**Membrane-enriched proteins of human brain tissue from control individuals [1-209 of 2929]**

Post-mortem human brain tissue from people without alcohol use disorder was fractionated to enrich membrane proteins, which were then profiled by label-free mass spectrometry. These donors serve as the comparison group for a study of brain membrane proteins in alcohol use disorder. The brain region sampled is not specified.

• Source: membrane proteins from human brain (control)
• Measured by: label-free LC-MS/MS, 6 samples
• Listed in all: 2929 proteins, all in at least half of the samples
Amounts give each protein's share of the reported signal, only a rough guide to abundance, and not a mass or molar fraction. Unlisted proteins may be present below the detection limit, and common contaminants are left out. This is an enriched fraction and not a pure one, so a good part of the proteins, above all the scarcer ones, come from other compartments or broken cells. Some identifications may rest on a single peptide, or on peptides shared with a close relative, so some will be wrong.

| Gene name | Protein name | Share (%) | Annotated in |
| --- | --- | --- | --- |
| ACTG1 | Actin, cytoplasmic 2 | 4.9 | cytoplasm and cytoskeleton |
| ATP1A2 | Sodium/potassium-transporting ATPase subunit alpha-2 | 2.3 | membrane and cell membrane |
| GNAO1 | Guanine nucleotide-binding protein G(o) subunit alpha | 2.1 | cell membrane and membrane |
| TUBA4A | Tubulin alpha-4A chain | 1.8 | cytoplasm and cytoskeleton |
| ATP5F1B | ATP synthase F(1) complex subunit beta, mitochondrial | 1.8 | mitochondrion |
| GAPDH | Glyceraldehyde-3-phosphate dehydrogenase | 1.7 | cytoplasm and cytosol |
| TUBB4A | Tubulin beta-4A chain | 1.6 | cytoplasm and cytoskeleton |
| ATP5F1A | ATP synthase F(1) complex subunit alpha, mitochondrial | 1.6 | mitochondrion and cell membrane |
| BASP1 | Brain acid soluble protein 1 | 1.5 | cell membrane and cell projection |
| SPTAN1 | Spectrin alpha chain, non-erythrocytic 1 | 1.5 | cytoplasm and cytoskeleton |
| STXBP1 | Syntaxin-binding protein 1 | 1.3 | cytoplasm and cytosol |
| DPYSL2 | Dihydropyrimidinase-related protein 2 | 1.3 | cytoplasm and cytosol |
| HBB | Hemoglobin subunit beta | 1.2 |  |
| CLTC | Clathrin heavy chain 1 | 1.2 | cytoplasmic vesicle membrane and membrane |
| ATP1A3 | Sodium/potassium-transporting ATPase subunit alpha-3 | 1.2 | cell membrane |
| SPTBN1 | Spectrin beta chain, non-erythrocytic 1 | 1.1 | cytoplasm and cytoskeleton |
| GNB1 | Guanine nucleotide-binding protein G(I)/G(S)/G(T) subunit beta-1 | 0.99 |  |
| NCAM1 | Neural cell adhesion molecule 1 | 0.9 | cell membrane and secreted |
| ALDOA | Fructose-bisphosphate aldolase A | 0.85 | cytoplasm and myofibril |
| MDH2 | Malate dehydrogenase, mitochondrial | 0.83 | mitochondrion |
| MBP | Myelin basic protein | 0.8 | myelin membrane and nucleus |
| ATP1A1 | Sodium/potassium-transporting ATPase subunit alpha-1 | 0.79 | cell membrane and basolateral cell membrane |
| TUBA1A | Tubulin alpha-1A chain | 0.77 | cytoplasm and cytoskeleton |
| HBA1 | Hemoglobin subunit alpha | 0.76 |  |
| HSPD1 | 60 kDa heat shock protein, mitochondrial | 0.69 | mitochondrion |
| CKB | Creatine kinase B-type | 0.67 | cytoplasm and cytosol |
| ATP1B1 | Sodium/potassium-transporting ATPase subunit beta-1 | 0.65 | cell membrane and apical cell membrane |
| HSPA8 | Heat shock cognate 71 kDa protein | 0.59 | cytoplasm and melanosome |
| SLC1A2 | Excitatory amino acid transporter 2 | 0.58 | cell membrane |
| ACO2 | Aconitate hydratase, mitochondrial | 0.54 | mitochondrion |
| YWHAE | 14-3-3 protein epsilon | 0.54 | nucleus and cytoplasm |
| ATP2B4 | Plasma membrane calcium-transporting ATPase 4 | 0.52 | cell membrane and cell projection |
| STX1B | Syntaxin-1B | 0.52 | membrane and nucleus |
| TUBB2A | Tubulin beta-2A chain | 0.51 | cytoplasm and cytoskeleton |
| GPM6A | Neuronal membrane glycoprotein M6-a | 0.51 | cell membrane and cell projection |
| ATP6V1A | V-type proton ATPase catalytic subunit A | 0.5 | cytoplasm and cytosol |
| GFAP | Glial fibrillary acidic protein | 0.5 | cytoplasm |
| PLP1 | Myelin proteolipid protein | 0.49 | cell membrane and myelin membrane |
| SLC25A6 | ADP/ATP translocase 3 | 0.48 | mitochondrion and membrane |
| VSNL1 | Visinin-like protein 1 | 0.48 |  |
| ENO1 | Alpha-enolase | 0.46 | cytoplasm and cell membrane |
| PKM | Pyruvate kinase PKM | 0.46 | cytoplasm and nucleus |
| SYN1 | Synapsin-1 | 0.46 | synapse and Golgi |
| YWHAZ | 14-3-3 protein zeta/delta | 0.44 | cytoplasm and melanosome |
| TUBB4B | Tubulin beta-4B chain | 0.42 | cytoplasm and cytoskeleton |
| GOT2 | Aspartate aminotransferase, mitochondrial | 0.41 | mitochondrion and cell membrane |
| NEFM | Neurofilament medium polypeptide | 0.4 | cytoplasm and cytoskeleton |
| HSP90AA1 | Heat shock protein HSP 90-alpha | 0.4 | nucleus and cytoplasm |
| SYT1 | Synaptotagmin-1 | 0.39 | cytoplasmic vesicle and secretory vesicle membrane |
| SYN2 | Synapsin-2 | 0.38 | synapse |
| SIRPA | Tyrosine-protein phosphatase non-receptor type substrate 1 | 0.37 | membrane |
| DNM1 | Dynamin-1 | 0.36 | cell membrane and membrane |
| CNTN1 | Contactin-1 | 0.36 | cell membrane |
| CALM3 | Calmodulin-3 | 0.34 | cytoplasm and cytoskeleton |
| SNAP25 | Synaptosomal-associated protein 25 | 0.34 | cytoplasm and perinuclear region |
| ACTC1 | Actin, alpha cardiac muscle 1 | 0.34 | cytoplasm and cytoskeleton |
| SYP | Synaptophysin | 0.32 | cytoplasmic vesicle and secretory vesicle |
| ANXA6 | Annexin A6 | 0.32 | cytoplasm and melanosome |
| ENO2 | Gamma-enolase | 0.32 | cytoplasm and cell membrane |
| LDHB | L-lactate dehydrogenase B chain | 0.3 | cytoplasm and mitochondrion |
| ALDOC | Fructose-bisphosphate aldolase C | 0.3 |  |
| RAB3A | Ras-related protein Rab-3A | 0.29 | cytoplasm and cytosol |
| PEBP1 | Phosphatidylethanolamine-binding protein 1 | 0.29 | cytoplasm |
| ATP6V0A1 | V-type proton ATPase 116 kDa subunit a 1 | 0.28 | cytoplasmic vesicle and clathrin-coated vesicle membrane |
| NNT | NAD(P) transhydrogenase, mitochondrial | 0.28 | mitochondrion |
| HSPA9 | Stress-70 protein, mitochondrial | 0.28 | mitochondrion and nucleus |
| DYNC1H1 | Cytoplasmic dynein 1 heavy chain 1 | 0.28 | cytoplasm and cytoskeleton |
| UCHL1 | Ubiquitin carboxyl-terminal hydrolase isozyme L1 | 0.28 | cytoplasm and endoplasmic reticulum |
| TPI1 | Triosephosphate isomerase | 0.27 | cytoplasm |
| COX4I1 | Cytochrome c oxidase subunit 4 isoform 1, mitochondrial | 0.27 | mitochondrion |
| ATP6V1B2 | V-type proton ATPase subunit B, brain isoform | 0.27 | apical cell membrane and melanosome |
| ANK2 | Ankyrin-2 | 0.27 | cytoplasm and cytoskeleton |
| STX1A | Syntaxin-1A | 0.26 | cytoplasmic vesicle and secretory vesicle |
| MAP1B | Microtubule-associated protein 1B | 0.26 | cytoplasm and cytoskeleton |
| CNP | 2',3'-cyclic-nucleotide 3'-phosphodiesterase | 0.26 | membrane and melanosome |
| GAP43 | Neuromodulin | 0.26 | cell membrane and cell projection |
| NAPB | Beta-soluble NSF attachment protein | 0.26 | membrane |
| UQCRC2 | Cytochrome b-c1 complex subunit 2, mitochondrial | 0.26 | mitochondrion |
| MDH1 | Malate dehydrogenase, cytoplasmic | 0.25 | cytoplasm and cytosol |
| PACSIN1 | Protein kinase C and casein kinase substrate in neurons protein 1 | 0.25 | cytoplasm and cell projection |
| PDHA1 | Pyruvate dehydrogenase E1 component subunit alpha, somatic form, mitochondrial | 0.24 | mitochondrion |
| YWHAG | 14-3-3 protein gamma | 0.24 | cytoplasm and cytosol |
| ATP5PO | ATP synthase peripheral stalk subunit OSCP, mitochondrial | 0.24 | mitochondrion |
| NSF | Vesicle-fusing ATPase | 0.23 | cytoplasm |
| PGK1 | Phosphoglycerate kinase 1 | 0.23 | cytoplasm and cytosol |
| GDI1 | Rab GDP dissociation inhibitor alpha | 0.23 | cytoplasm and Golgi |
| ALB | Albumin | 0.23 | secreted |
| YWHAH | 14-3-3 protein eta | 0.22 |  |
| RTN1 | Reticulon-1 | 0.22 | endoplasmic reticulum and Golgi |
| GLUD1 | Glutamate dehydrogenase 1, mitochondrial | 0.22 | mitochondrion and endoplasmic reticulum |
| FTH1 | Ferritin heavy chain | 0.22 | cytoplasm and lysosome |
| PPIA | Peptidyl-prolyl cis-trans isomerase A | 0.22 | cytoplasm and secreted |
| HSPA5 | Endoplasmic reticulum chaperone BiP | 0.22 | endoplasmic reticulum and melanosome |
| MAP2 | Microtubule-associated protein 2 | 0.22 | cytoplasm and cytoskeleton |
| SNCA | Alpha-synuclein | 0.22 | cytoplasm and membrane |
| HSPE1 | 10 kDa heat shock protein, mitochondrial | 0.21 | mitochondrion |
| ATP5PB | ATP synthase peripheral stalk subunit b, mitochondrial | 0.21 | mitochondrion |
| TNR | Tenascin-R | 0.21 | secreted and extracellular space |
| UQCRC1 | Cytochrome b-c1 complex subunit 1, mitochondrial | 0.21 | mitochondrion |
| DLD | Dihydrolipoyl dehydrogenase, mitochondrial | 0.2 | mitochondrion and nucleus |
| CS | Citrate synthase, mitochondrial | 0.2 | mitochondrion |
| MAPT | Microtubule-associated protein tau | 0.2 | cytoplasm and cytosol |
| PRDX1 | Peroxiredoxin-1 | 0.19 | cytoplasm and melanosome |
| OXCT1 | Succinyl-CoA:3-ketoacid coenzyme A transferase 1, mitochondrial | 0.19 | mitochondrion |
| ATP5F1C | ATP synthase F(1) complex subunit gamma, mitochondrial | 0.19 | mitochondrion |
| RAB1A | Ras-related protein Rab-1A | 0.19 | Golgi and endoplasmic reticulum |
| SV2A | Synaptic vesicle glycoprotein 2A | 0.19 | presynapse and cytoplasmic vesicle |
| SLC1A3 | Excitatory amino acid transporter 1 | 0.19 | cell membrane |
| RAB14 | Ras-related protein Rab-14 | 0.19 | recycling endosome and early endosome membrane |
| GOT1 | Aspartate aminotransferase, cytoplasmic | 0.19 | cytoplasm |
| CFL1 | Cofilin-1 | 0.19 | nucleus and cytoplasm |
| MT-CO2 | Cytochrome c oxidase subunit 2 | 0.18 | mitochondrion |
| DPP6 | A-type potassium channel modulatory protein DPP6 | 0.18 | cell membrane |
| PLEC | Plectin | 0.18 | cytoplasm and cytoskeleton |
| PDHB | Pyruvate dehydrogenase E1 component subunit beta, mitochondrial | 0.18 | mitochondrion |
| IDH3A | Isocitrate dehydrogenase [NAD] subunit alpha, mitochondrial | 0.18 | mitochondrion |
| PGAM1 | Phosphoglycerate mutase 1 | 0.18 |  |
| ATP2B2 | Plasma membrane calcium-transporting ATPase 2 | 0.18 | cell membrane and synapse |
| AP2B1 | AP-2 complex subunit beta | 0.18 | cell membrane and membrane |
| SLC25A3 | Solute carrier family 25 member 3 | 0.17 | mitochondrion |
| NEFL | Neurofilament light polypeptide | 0.17 | cell projection and axon |
| SEPTIN11 | Septin-11 | 0.17 | cytoplasm and cytoskeleton |
| IDH2 | Isocitrate dehydrogenase [NADP], mitochondrial | 0.17 | mitochondrion |
| PRDX2 | Peroxiredoxin-2 | 0.16 | cytoplasm |
| NDRG2 | Protein NDRG2 | 0.16 | cytoplasm and perinuclear region |
| GPI | Glucose-6-phosphate isomerase | 0.16 | cytoplasm and secreted |
| SFXN1 | Sideroflexin-1 | 0.16 | mitochondrion |
| ARF3 | ADP-ribosylation factor 3 | 0.16 | Golgi and cytoplasm |
| LSAMP | Limbic system-associated membrane protein | 0.16 | cell membrane |
| SEPTIN7 | Septin-7 | 0.16 | cytoplasm and chromosome |
| ATP6V1E1 | V-type proton ATPase subunit E 1 | 0.16 | apical cell membrane and cytoplasmic vesicle |
| ALDH2 | Aldehyde dehydrogenase, mitochondrial | 0.15 | mitochondrion |
| SDHA | Succinate dehydrogenase [ubiquinone] flavoprotein subunit, mitochondrial | 0.15 | mitochondrion |
| HSP90B1 | Endoplasmin | 0.15 | endoplasmic reticulum and sarcoplasmic reticulum lumen |
| NDUFS1 | NADH-ubiquinone oxidoreductase 75 kDa subunit, mitochondrial | 0.15 | mitochondrion |
| VIM | Vimentin | 0.15 | cytoplasm and cytoskeleton |
| ACTN4 | Alpha-actinin-4 | 0.15 | nucleus and cytoplasm |
| NFASC | Neurofascin | 0.15 | cell membrane and cell junction |
| OPCML | Opioid-binding protein/cell adhesion molecule | 0.15 | cell membrane |
| SOD2 | Superoxide dismutase [Mn], mitochondrial | 0.14 | mitochondrion |
| CD47 | Leukocyte surface antigen CD47 | 0.14 | cell membrane |
| ATP2A2 | Sarcoplasmic/endoplasmic reticulum calcium ATPase 2 | 0.14 | endoplasmic reticulum and sarcoplasmic reticulum membrane |
| PPP3CA | Protein phosphatase 3 catalytic subunit alpha | 0.14 | cytoplasm and cell membrane |
| EEF1A2 | Elongation factor 1-alpha 2 | 0.14 | endoplasmic reticulum |
| ATP5PD | ATP synthase peripheral stalk subunit d, mitochondrial | 0.14 | mitochondrion |
| DLAT | Dihydrolipoyllysine-residue acetyltransferase component of pyruvate dehydrogenase complex, mitochondrial | 0.14 | mitochondrion |
| GNAS | Guanine nucleotide-binding protein G(s) subunit alpha isoforms XLas | 0.13 | cell membrane and apical cell membrane |
| THY1 | Thy-1 membrane glycoprotein | 0.13 | cell membrane |
| CRMP1 | Dihydropyrimidinase-related protein 1 | 0.13 | cytoplasm and cytoskeleton |
| PRDX3 | Thioredoxin-dependent peroxide reductase, mitochondrial | 0.13 | mitochondrion and cytoplasm |
| MAOB | Amine oxidase [flavin-containing] B | 0.13 | mitochondrion |
| RAB2A | Ras-related protein Rab-2A | 0.13 | endoplasmic reticulum and melanosome |
| L1CAM | Neural cell adhesion molecule L1 | 0.13 | cell membrane and cell projection |
| SLC17A7 | Vesicular glutamate transporter 1 | 0.13 | cytoplasmic vesicle and secretory vesicle |
| TUBB3 | Tubulin beta-3 chain | 0.13 | cytoplasm and cytoskeleton |
| SLC3A2 | Amino acid transporter heavy chain SLC3A2 | 0.13 | apical cell membrane and cell membrane |
| GNAI2 | Guanine nucleotide-binding protein G(i) subunit alpha-2 | 0.12 | cytoplasm and cytoskeleton |
| DLST | Dihydrolipoyllysine-residue succinyltransferase component of 2-oxoglutarate dehydrogenase complex, mitochondrial | 0.12 | mitochondrion and nucleus |
| EPB41L3 | Band 4.1-like protein 3 | 0.12 | cytoplasm and cytoskeleton |
| ATP2B1 | Plasma membrane calcium-transporting ATPase 1 | 0.12 | cell membrane and basolateral cell membrane |
| FH | Fumarate hydratase, mitochondrial | 0.12 | mitochondrion and cytoplasm |
| TPPP | Tubulin polymerization-promoting protein | 0.12 | Golgi and cytoplasm |
| NCAM2 | Neural cell adhesion molecule 2 | 0.12 | cell membrane |
| PDIA3 | Protein disulfide-isomerase A3 | 0.12 | endoplasmic reticulum and melanosome |
| HSPA1B | Heat shock 70 kDa protein 1B | 0.12 | cytoplasm and cytoskeleton |
| GLUL | Glutamine synthetase | 0.12 | cytoplasm and cytosol |
| NPEPPS | Puromycin-sensitive aminopeptidase | 0.12 | cytoplasm and cytosol |
| CAMK2A | Calcium/calmodulin-dependent protein kinase type II subunit alpha | 0.12 | synapse and postsynaptic density |
| GPD2 | Glycerol-3-phosphate dehydrogenase, mitochondrial | 0.12 | mitochondrion |
| SEPTIN5 | Septin-5 | 0.12 | cytoplasm and cytoskeleton |
| NRCAM | Neuronal cell adhesion molecule | 0.12 | cell membrane and cell projection |
| HK1 | Hexokinase-1 | 0.12 | mitochondrion and cytoplasm |
| ABAT | 4-aminobutyrate aminotransferase, mitochondrial | 0.12 | mitochondrion |
| MAPK1 | Mitogen-activated protein kinase 1 | 0.11 | cytoplasm and cytoskeleton |
| DDAH1 | N(G),N(G)-dimethylarginine dimethylaminohydrolase 1 | 0.11 |  |
| SH3GL2 | Endophilin-A1 | 0.11 | cytoplasm and membrane |
| NPTN | Neuroplastin | 0.11 | cell membrane and postsynaptic density |
| IGSF8 | Immunoglobulin superfamily member 8 | 0.11 | cell membrane |
| GLS | Glutaminase kidney isoform, mitochondrial | 0.11 | mitochondrion and cytoplasm |
| CYCS | Cytochrome c | 0.11 | mitochondrion |
| SNAP91 | Clathrin coat assembly protein AP180 | 0.11 | cell membrane and membrane |
| SYNGR1 | Synaptogyrin-1 | 0.11 | cytoplasmic vesicle and secretory vesicle |
| IDH3B | Isocitrate dehydrogenase [NAD] subunit beta, mitochondrial | 0.11 | mitochondrion |
| ATP6V0D1 | V-type proton ATPase subunit d 1 | 0.11 | membrane and lysosome |
| CANX | Calnexin | 0.11 | endoplasmic reticulum and mitochondrion |
| LDHA | L-lactate dehydrogenase A chain | 0.11 | cytoplasm |
| MARCKS | Myristoylated alanine-rich C-kinase substrate | 0.11 | cell membrane and cytoplasm |
| MAP1A | Microtubule-associated protein 1A | 0.11 | cytoplasm and cytoskeleton |
| SV2B | Synaptic vesicle glycoprotein 2B | 0.1 | cytoplasmic vesicle and secretory vesicle |
| OGDH | 2-oxoglutarate dehydrogenase complex component E1 | 0.1 | mitochondrion and nucleus |
| RTN3 | Reticulon-3 | 0.1 | endoplasmic reticulum and Golgi |
| SLC25A12 | Electrogenic aspartate/glutamate antiporter SLC25A12, mitochondrial | 0.1 | mitochondrion |
| INA | Alpha-internexin | 0.1 |  |
| RTN4 | Reticulon-4 | 0.1 | endoplasmic reticulum and cell membrane |
| AMPH | Amphiphysin | 0.1 | cytoplasmic vesicle and secretory vesicle |
| SUCLA2 | Succinate--CoA ligase [ADP-forming] subunit beta, mitochondrial | 0.1 | mitochondrion |
| AP2A2 | AP-2 complex subunit alpha-2 | 0.1 | cell membrane and membrane |
| CCT8 | T-complex protein 1 subunit theta | 0.099 | cytoplasm and cytoskeleton |
| COX6C | Cytochrome c oxidase subunit 6C | 0.099 | mitochondrion |
| HPCAL1 | Hippocalcin-like protein 1 | 0.099 | membrane |
| STMN1 | Stathmin | 0.098 | cytoplasm and cytoskeleton |
| PPP2R1A | Serine/threonine-protein phosphatase 2A 65 kDa regulatory subunit A alpha isoform | 0.098 | cytoplasm and nucleus |
| ACTN1 | Alpha-actinin-1 | 0.098 | cytoplasm and cytoskeleton |
| ADD2 | Beta-adducin | 0.098 | cytoplasm and cytoskeleton |
| ATP6V1H | V-type proton ATPase subunit H | 0.097 | cytoplasmic vesicle and clathrin-coated vesicle membrane |
| PYGB | Glycogen phosphorylase, brain form | 0.097 |  |
| CADM2 | Cell adhesion molecule 2 | 0.097 | cell membrane and synapse |
| PTPRZ1 | Receptor-type tyrosine-protein phosphatase zeta | 0.097 | cell membrane and secreted |
| SIRT2 | NAD-dependent protein deacetylase sirtuin-2 | 0.097 | nucleus and cytoplasm |

Neural membrane machinery dominates the list. It includes the Na+/K+-ATPase alpha-2 and alpha-3 subunits, the G-protein Go alpha, synaptic vesicle release proteins (Munc18-1, syntaxin-1B, synaptotagmin-1, synapsins), the myelin proteins MBP and PLP1, and the astrocytic markers GFAP and glutamate transporter EAAT2. Mitochondrial ATP synthase, tubulins, spectrins and glycolytic enzymes rank alongside them, so this is a crude membrane fraction rather than purified plasma membrane. Hemoglobin chains come from blood retained in the tissue.